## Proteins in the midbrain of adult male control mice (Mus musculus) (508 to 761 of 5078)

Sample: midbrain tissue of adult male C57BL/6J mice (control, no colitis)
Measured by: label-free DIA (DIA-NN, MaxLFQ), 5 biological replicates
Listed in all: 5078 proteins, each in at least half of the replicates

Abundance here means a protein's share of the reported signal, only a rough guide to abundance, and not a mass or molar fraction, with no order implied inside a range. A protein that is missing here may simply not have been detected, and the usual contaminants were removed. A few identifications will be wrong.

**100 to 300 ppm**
Aak1 (AP2-associated protein kinase 1) [Q3UHJ0]; Abhd10 (Palmitoyl-protein thioesterase ABHD10, mitochondrial) [Q6PE15]; Abi1 (Abl interactor 1) [Q8CBW3]; Acaa2 (3-ketoacyl-CoA thiolase, mitochondrial) [Q8BWT1]; Acadm (Medium-chain specific acyl-CoA dehydrogenase, mitochondrial) [P45952]; Acat2 (Acetyl-CoA acetyltransferase, cytosolic) [Q8CAY6]; Acot13 (Acyl-coenzyme A thioesterase 13) [Q9CQR4]; Acot2 (Acyl-coenzyme A thioesterase 2, mitochondrial) [Q9QYR9]; Acsf2 (Medium-chain acyl-CoA ligase ACSF2, mitochondrial) [Q8VCW8]; Actn1 (Alpha-actinin-1) [Q7TPR4]; Agap3 (Arf-GAP with GTPase, ANK repeat and PH domain-containing protein 3) [Q8VHH5]; Agl (Amylo-1,6-glucosidase, 4-alpha-glucanotransferase) [F8VPN4]; Ak4 (Adenylate kinase 4, mitochondrial) [Q9WUR9]; Akr1a1 (Aldo-keto reductase family 1 member A1) [Q9JII6]; Alb (Albumin) [P07724]; Aldh9a1 (4-trimethylaminobutyraldehyde dehydrogenase) [Q9JLJ2]; Ampd2 (AMP deaminase 2) [Q9DBT5]; Anxa6 (Annexin A6) [P14824]; Ap2s1 (AP-2 complex subunit sigma) [P62743]; Appl1 (DCC-interacting protein 13-alpha) [Q8K3H0]; Arfgef1 (Brefeldin A-inhibited guanine nucleotide-exchange protein 1) [G3X9K3]; Arhgap44 (Rho GTPase-activating protein 44) [Q5SSM3]; Arl3 (ADP-ribosylation factor-like protein 3) [Q9WUL7]; Asl (Argininosuccinate lyase) [Q91YI0]; Atic (Bifunctional purine biosynthesis protein ATIC) [Q9CWJ9]; Atp1b1 (Sodium/potassium-transporting ATPase subunit beta-1) [P14094]; Atp2a2 (Sarcoplasmic/endoplasmic reticulum calcium ATPase 2) [O55143].
Atp5f1c (ATP synthase F(1) complex subunit gamma, mitochondrial) [Q91VR2]; Atp6ap1 (V-type proton ATPase subunit S1) [Q9R1Q9]; Atxn10 (Ataxin-10) [P28658]; Bcas1 (Breast carcinoma-amplified sequence 1 homolog) [Q80YN3]; Bdh1 (D-beta-hydroxybutyrate dehydrogenase, mitochondrial) [Q80XN0]; Bpnt1 (3'(2'),5'-bisphosphate nucleotidase 1) [Q9Z0S1]; Brsk2 (Serine/threonine-protein kinase BRSK2) [Q69Z98]; Bzw1 (eIF5-mimic protein 2) [Q9CQC6]; Cacybp (Calcyclin-binding protein) [Q9CXW3]; Canx (Calnexin) [P35564]; Capn2 (Calpain-2 catalytic subunit) [O08529]; Capns1 (Calpain small subunit 1) [O88456]; Cars1 (Cysteine--tRNA ligase, cytoplasmic) [Q9ER72]; Caskin1 (Caskin-1) [Q6P9K8]; Cct7 (T-complex protein 1 subunit eta) [P80313]; Cdc37 (Hsp90 co-chaperone Cdc37) [Q61081]; Clasp2 (CLIP-associating protein 2) [Q8BRT1]; Clic4 (Chloride intracellular channel protein 4) [Q9QYB1]; Clybl (Citramalyl-CoA lyase, mitochondrial) [Q8R4N0]; Cmas (N-acylneuraminate cytidylyltransferase) [Q99KK2]; Cnrip1 (CB1 cannabinoid receptor-interacting protein 1) [Q5M8N0]; Cntn1 (Contactin-1) [P12960]; Copb1 (Coatomer subunit beta) [Q9JIF7]; Cops3 (COP9 signalosome complex subunit 3) [O88543]; Cops5 (COP9 signalosome complex subunit 5) [O35864]; Cops7a (COP9 signalosome complex subunit 7a) [Q9CZ04]; Cplx1 (Complexin-1) [P63040].
Cpsf6 (Cleavage and polyadenylation specificity factor subunit 6) [Q6NVF9]; Crkl (Crk-like protein) [P47941]; Cul2 (Cullin-2) [Q9D4H8]; Cul5 (Cullin-5) [Q9D5V5]; Dbnl (Drebrin-like protein) [Q62418]; Ddc (Aromatic-L-amino-acid decarboxylase) [O88533]; Ddx17 (Probable ATP-dependent RNA helicase DDX17) [Q501J6]; Ddx6 (Probable ATP-dependent RNA helicase DDX6) [P54823]; Dlg1 (Disks large homolog 1) [Q811D0]; Dmtn (Dematin) [Q9WV69]; Dmxl2 (DmX-like protein 2) [Q8BPN8]; Dnajc6 (Auxilin) [Q80TZ3]; Dync1i2 (Cytoplasmic dynein 1 intermediate chain 2) [O88487]; Dynlrb1 (Dynein light chain roadblock-type 1) [P62627]; Echs1 (Enoyl-CoA hydratase, mitochondrial) [Q8BH95]; Eci1 (Enoyl-CoA delta isomerase 1, mitochondrial) [P42125]; Eci2 (Enoyl-CoA delta isomerase 2) [Q9WUR2]; Eef1d (Elongation factor 1-delta) [P57776]; Eif3c (Eukaryotic translation initiation factor 3 subunit C) [Q8R1B4]; Eif3f (Eukaryotic translation initiation factor 3 subunit F) [Q9DCH4]; Eif3j1/Eif3j2 (Eukaryotic translation initiation factor 3 subunit J-A) [Q3UGC7]; Eif4a2 (Eukaryotic initiation factor 4A-II) [P10630]; Eif4b (Eukaryotic translation initiation factor 4B) [Q8BGD9]; Eif5 (Eukaryotic translation initiation factor 5) [P59325]; Eif5a (Eukaryotic translation initiation factor 5A-1) [P63242]; Endod1 (Endonuclease domain-containing 1 protein) [Q8C522]; Epb41l1 (Band 4.1-like protein 1) [Q9Z2H5].
Epb41l2 (Band 4.1-like protein 2) [O70318]; Epn1 (Epsin-1) [Q80VP1]; Ermn (Ermin) [Q5EBJ4]; Farsb (Phenylalanine--tRNA ligase beta subunit) [Q9WUA2]; Fau (Ubiquitin-like FUBI-ribosomal protein eS30 fusion protein) [P62862]; Fgf1 (Fibroblast growth factor 1) [P61148]; Flna (Filamin-A) [Q8BTM8]; Fn3krp (Ketosamine-3-kinase) [Q8K274]; Fus (RNA-binding protein FUS) [P56959]; Gad1 (Glutamate decarboxylase 1) [P48318]; Gad2 (Glutamate decarboxylase 2) [P48320]; Ganab (Neutral alpha-glucosidase AB) [Q8BHN3]; Gclm (Glutamate--cysteine ligase regulatory subunit) [O09172]; Git1 (ARF GTPase-activating protein GIT1) [Q68FF6]; Gls (Glutaminase kidney isoform, mitochondrial) [D3Z7P3]; Gltp (Glycolipid transfer protein) [Q9JL62]; Gm11214 (Predicted gene 11214) [V9GX06]; Gnb5 (Guanine nucleotide-binding protein subunit beta-5) [P62881]; Gnl1 (Guanine nucleotide-binding protein-like 1) [P36916]; Gnpda1 (Glucosamine-6-phosphate deaminase 1) [O88958]; Gnpda2 (Glucosamine-6-phosphate deaminase 2) [Q9CRC9]; Gpm6a (Neuronal membrane glycoprotein M6-a) [P35802]; Gstm4 (Glutathione S-transferase Mu 4) [Q8R5I6]; Gstz1 (Maleylacetoacetate isomerase) [Q9WVL0]; H3-5/H3c1/H3c2/… (Histone H3.3C) [P02301]; Hadhb (Trifunctional enzyme subunit beta, mitochondrial) [Q99JY0]; Hars1 (Histidine--tRNA ligase, cytoplasmic) [Q61035].
Hibch (3-hydroxyisobutyryl-CoA hydrolase, mitochondrial) [Q8QZS1]; Hsd17b12 (Very-long-chain 3-oxoacyl-CoA reductase) [O70503]; Hspa5 (Endoplasmic reticulum chaperone BiP) [P20029]; Idh1 (Isocitrate dehydrogenase [NADP] cytoplasmic) [O88844]; Impact (Protein IMPACT) [O55091]; Isoc1 (Isochorismatase domain-containing protein 1) [Q91V64]; Khdrbs1 (KH domain-containing, RNA-binding, signal transduction-associated protein 1) [Q60749]; Khsrp (Far upstream element-binding protein 2) [Q3U0V1]; Kiaa0513 (Uncharacterized protein KIAA0513) [Q8R0A7]; Kif2a (Kinesin-like protein KIF2A) [P28740]; Klc1 (Kinesin light chain 1) [O88447]; Kpna3 (Importin subunit alpha-4) [O35344]; Lmna (Prelamin-A/C) [P48678]; Lrrc47 (Leucine-rich repeat-containing protein 47) [Q505F5]; Lxn (Latexin) [P70202]; Map2k1 (Dual specificity mitogen-activated protein kinase kinase 1) [P31938]; Map2k4 (Dual specificity mitogen-activated protein kinase kinase 4) [P47809]; Map7d2 (MAP7 domain-containing protein 2) [A2AG50]; Mapre2 (Microtubule-associated protein RP/EB family member 2) [Q8R001]; Me1 (NADP-dependent malic enzyme) [P06801]; Mien1 (Migration and invasion enhancer 1) [Q9CQ86]; Mtap (S-methyl-5'-thioadenosine phosphorylase) [Q9CQ65]; Mtcl3 (Microtubule cross-linking factor 3) [Q6NZL0]; Myo5a (Unconventional myosin-Va) [Q99104]; Nagk (N-acetyl-D-glucosamine kinase) [Q9QZ08]; Napb (Beta-soluble NSF attachment protein) [P28663]; Nars1 (Asparagine--tRNA ligase, cytoplasmic) [Q8BP47].
Ncam1 (Neural cell adhesion molecule 1) [P13595]; Nckap1 (Nck-associated protein 1) [P28660]; Nckipsd (NCK-interacting protein with SH3 domain) [Q9ESJ4]; Ndrg1 (Protein NDRG1) [Q62433]; Ndrg3 (Protein NDRG3) [Q9QYF9]; Nherf1 (Na(+)/H(+) exchange regulatory cofactor NHE-RF1) [P70441]; Nif3l1 (NIF3-like protein 1) [Q9EQ80]; Nipsnap1 (Protein NipSnap homolog 1) [O55125]; Npm1 (Nucleophosmin) [Q61937]; Nsfl1c (NSFL1 cofactor p47) [Q9CZ44]; Ogt (UDP-N-acetylglucosamine--peptide N-acetylglucosaminyltransferase 110 kDa subunit) [Q8CGY8]; Osbpl1a (Oxysterol-binding protein-related protein 1) [Q91XL9]; Pacs1 (Phosphofurin acidic cluster sorting protein 1) [Q8K212]; Paics (Bifunctional phosphoribosylaminoimidazole carboxylase/phosphoribosylaminoimidazole succinocarboxamide synthetase) [Q9DCL9]; Pak3 (Serine/threonine-protein kinase PAK 3) [Q61036]; Pals2 (Protein PALS2) [Q9JLB0]; Pcbp1 (Poly(rC)-binding protein 1) [P60335]; Pcbp2 (Poly(rC)-binding protein 2) [Q61990]; Pcca (Propionyl-CoA carboxylase alpha chain, mitochondrial) [Q91ZA3]; Pcyt2 (Ethanolamine-phosphate cytidylyltransferase) [Q922E4]; Pdap1 (28 kDa heat- and acid-stable phosphoprotein) [Q3UHX2]; Pdcd10 (Programmed cell death protein 10) [Q8VE70]; Pde1a (Dual specificity calcium/calmodulin-dependent 3',5'-cyclic nucleotide phosphodiesterase 1A) [Q61481]; Phpt1 (14 kDa phosphohistidine phosphatase) [Q9DAK9]; Phyhip (Phytanoyl-CoA hydroxylase-interacting protein) [Q8K0S0]; Phyhipl (Phytanoyl-CoA hydroxylase-interacting protein-like) [Q8BGT8]; Pip5k1c (Phosphatidylinositol 4-phosphate 5-kinase type-1 gamma) [O70161].
Pitpna (Phosphatidylinositol transfer protein alpha isoform) [P53810]; Plcb1 (1-phosphatidylinositol 4,5-bisphosphate phosphodiesterase beta-1) [Q9Z1B3]; Pnp (Purine nucleoside phosphorylase) [P23492]; Pnpo (Pyridoxine-5'-phosphate oxidase) [Q91XF0]; Ppm1h (Protein phosphatase 1H) [Q3UYC0]; Ppme1 (Protein phosphatase methylesterase 1) [Q8BVQ5]; Ppp1cc (Serine/threonine-protein phosphatase PP1-gamma catalytic subunit) [P63087]; Ppp2r5e (Serine/threonine-protein phosphatase 2A 56 kDa regulatory subunit epsilon isoform) [Q61151]; Praf2 (PRA1 family protein 2) [Q9JIG8]; Prkacb (cAMP-dependent protein kinase catalytic subunit beta) [P68181]; Prkce (Protein kinase C epsilon type) [P16054]; Prxl2b (Prostamide/prostaglandin F synthase) [Q9DB60]; Psma2 (Proteasome subunit alpha type-2) [P49722]; Psmb1 (Proteasome subunit beta type-1) [O09061]; Psmb5 (Proteasome subunit beta type-5) [O55234]; Psmc4 (26S proteasome regulatory subunit 6B) [P54775]; Psmd13 (26S proteasome non-ATPase regulatory subunit 13) [Q9WVJ2]; Psmd2 (26S proteasome non-ATPase regulatory subunit 2) [Q8VDM4]; Psmd6 (26S proteasome non-ATPase regulatory subunit 6) [Q99JI4]; Psmd7 (26S proteasome non-ATPase regulatory subunit 7) [P26516]; Rab18 (Ras-related protein Rab-18) [P35293]; Rab23 (Ras-related protein Rab-23) [P35288]; Rab2a (Ras-related protein Rab-2A) [P53994]; Rab35 (Ras-related protein Rab-35) [Q6PHN9]; Rab3gap1 (Rab3 GTPase-activating protein catalytic subunit) [Q80UJ7]; Rab6b (Ras-related protein Rab-6B) [P61294]; Rabggtb (Geranylgeranyl transferase type-2 subunit beta) [P53612].
Rala (Ras-related protein Ral-A) [P63321]; Rgs7 (Regulator of G-protein signaling 7) [O54829]; Rnf214 (RING finger protein 214) [Q8BFU3]; Rock2 (Rho-associated protein kinase 2) [P70336]; Rogdi (Protein rogdi homolog) [Q3TDK6]; Rpl12 (Large ribosomal subunit protein uL11) [P35979]; Rpl13a (Large ribosomal subunit protein uL13) [P19253]; Rpl23a (Large ribosomal subunit protein uL23) [P62751]; Rpl24 (Large ribosomal subunit protein eL24) [Q8BP67]; Rpl38 (Large ribosomal subunit protein eL38) [Q9JJI8]; Rpl4 (Large ribosomal subunit protein uL4) [Q9D8E6]; Rpl7a (Large ribosomal subunit protein eL8) [P12970]; Rps10 (Small ribosomal subunit protein eS10) [P63325]; Rps11 (Small ribosomal subunit protein uS17) [P62281]; Rps12 (Small ribosomal subunit protein eS12) [P63323]; Rtcb (RNA-splicing ligase RtcB homolog) [Q99LF4]; Rtn3 (Reticulon-3) [Q9ES97]; Sbds (Ribosome maturation protein SBDS) [P70122]; Scamp5 (Secretory carrier-associated membrane protein 5) [Q9JKD3]; Sdha (Succinate dehydrogenase [ubiquinone] flavoprotein subunit, mitochondrial) [Q8K2B3]; Sdhb (Succinate dehydrogenase [ubiquinone] iron-sulfur subunit, mitochondrial) [Q9CQA3]; Sec31a (Protein transport protein Sec31A) [Q3UPL0]; Serpinb6 (Serpin B6) [Q60854]; Sgip1 (SH3-containing GRB2-like protein 3-interacting protein 1) [Q8VD37]; Sgta (Small glutamine-rich tetratricopeptide repeat-containing protein alpha) [Q8BJU0]; Sgtb (Small glutamine-rich tetratricopeptide repeat-containing protein beta) [Q8VD33]; Sh3glb2 (Endophilin-B2) [Q8R3V5].
Sik3 (Serine/threonine-protein kinase SIK3) [Q6P4S6]; Slc6a11 (Sodium- and chloride-dependent GABA transporter 3) [P31650]; Smap1 (Stromal membrane-associated protein 1) [Q91VZ6]; Snap47 (Synaptosomal-associated protein 47) [Q8R570]; Sncg (Gamma-synuclein) [Q9Z0F7]; Snrnp70 (U1 small nuclear ribonucleoprotein 70 kDa) [Q62376]; Snrpd1 (Small nuclear ribonucleoprotein Sm D1) [P62315]; Snrpd2 (Small nuclear ribonucleoprotein Sm D2) [P62317]; Snx1 (Sorting nexin-1) [Q9WV80]; Snx2 (Sorting nexin-2) [Q9CWK8]; Snx27 (Sorting nexin-27) [Q3UHD6]; Srsf4 (Serine/arginine-rich splicing factor 4) [Q8VE97]; Suclg1 (Succinate--CoA ligase [ADP/GDP-forming] subunit alpha, mitochondrial) [Q9WUM5]; Suclg2 (Succinate--CoA ligase [GDP-forming] subunit beta, mitochondrial) [Q9Z2I8]; Sv2b (Synaptic vesicle glycoprotein 2B) [Q8BG39]; Syt2 (Synaptotagmin-2) [P46097]; Tbcb (Tubulin-folding cofactor B) [Q9D1E6]; Tfg (TFG protein) [Q9Z1A1]; Them4 (Acyl-coenzyme A thioesterase THEM4) [Q3UUI3]; Thy1 (Thy-1 membrane glycoprotein) [P01831]; Tln2 (Talin-2) [Q71LX4]; Tppp3 (Tubulin polymerization-promoting protein family member 3) [Q9CRB6]; Trappc3 (Trafficking protein particle complex subunit 3) [O55013]; Trim3 (Tripartite motif-containing protein 3) [Q9R1R2]; Txnl1 (Thioredoxin-like protein 1) [Q8CDN6]; Ube2k (Ubiquitin-conjugating enzyme E2 K) [P61087]; Ube2l3 (Ubiquitin-conjugating enzyme E2 L3) [P68037].
Ube2m (NEDD8-conjugating enzyme Ubc12) [P61082]; Ube2o ((E3-independent) E2 ubiquitin-conjugating enzyme UBE2O) [Q6ZPJ3]; Ubfd1 (Ubiquitin domain-containing protein UBFD1) [Q78JW9]; Uso1 (General vesicular transport factor p115) [Q9Z1Z0]; Vapb (Vesicle-associated membrane protein-associated protein B) [Q9QY76]; Vcl (Vinculin) [Q64727]; Vim (Vimentin) [P20152]; Wars1 (Tryptophan--tRNA ligase, cytoplasmic) [P32921]; Wdr37 (WD repeat-containing protein 37) [Q8CBE3]; Wdr7 (WD repeat-containing protein 7) [Q920I9]; Wipi2 (WD repeat domain phosphoinositide-interacting protein 2) [Q80W47].